Title: IFT140 co-immunoprecipitates from Wdr35-mutant versus wild-type E11.5 mouse embryos

WDR35 (IFT121) is thought to link the core and peripheral subunits of the IFT-A intraflagellar transport complex. IFT140 immunoprecipitates from E11.5 Wdr35-null embryos were compared with those from wild-type littermates to see which partners depend on WDR35.

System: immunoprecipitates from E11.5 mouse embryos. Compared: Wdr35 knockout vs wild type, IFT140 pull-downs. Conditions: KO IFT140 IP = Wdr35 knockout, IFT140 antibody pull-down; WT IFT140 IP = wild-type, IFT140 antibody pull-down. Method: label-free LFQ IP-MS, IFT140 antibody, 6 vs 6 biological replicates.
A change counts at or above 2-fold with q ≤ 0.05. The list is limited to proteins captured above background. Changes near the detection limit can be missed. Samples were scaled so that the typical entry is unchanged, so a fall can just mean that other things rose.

Of 1685 proteins tested, none was higher and 2 lower in “KO IFT140 IP” than in “WT IFT140 IP”.

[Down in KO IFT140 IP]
  WD repeat-containing protein 35 (Wdr35): 74-fold, 5/5 agree
  Tetratricopeptide repeat protein 21B (Ttc21b): 68-fold, 6/6 agree

WDR35 itself and the peripheral IFT-A subunit TTC21B (IFT139) are lower in the mutant pull-downs. This agrees with IFT139 being degraded when WDR35 is missing.